Kryptolebias marmoratus XP_017294439.1 heat shock cognate 70 kDa protein

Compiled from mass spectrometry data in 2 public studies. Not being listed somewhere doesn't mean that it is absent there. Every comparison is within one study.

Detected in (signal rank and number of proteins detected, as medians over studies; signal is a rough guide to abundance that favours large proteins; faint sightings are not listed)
- brain  rank 15 of 810 (1 study)
- forebrain  rank 20 of 1200 (1 study)
- gonad  rank 20 of 370 (1 study)
- liver  rank 32 of 800 (1 study)